**40S ribosomal protein S15, putative, expressed (LOC_Os03g58430), Oryza sativa**

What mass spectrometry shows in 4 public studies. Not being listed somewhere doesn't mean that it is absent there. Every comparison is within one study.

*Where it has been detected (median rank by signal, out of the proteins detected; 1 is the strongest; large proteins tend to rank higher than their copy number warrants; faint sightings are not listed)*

- shoot [rank 450 of 4300 (1 study)]
- shoot (Oryza sativa with Rhizoctonia solani) [rank 480 of 4300 (1 study)]
- leaf (Oryza sativa with Magnaporthe oryzae) [rank 400 of 1600 (1 study)]
- leaf [rank 820 of 3800 (2 studies, 660 to 990)]

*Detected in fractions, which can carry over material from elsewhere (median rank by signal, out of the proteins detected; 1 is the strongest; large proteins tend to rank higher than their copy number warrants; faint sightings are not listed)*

- shoot, extracellular vesicles [rank 370 of 3900 (1 study)]
- shoot, extracellular vesicles (Oryza sativa with Rhizoctonia solani) [rank 660 of 3300 (1 study)]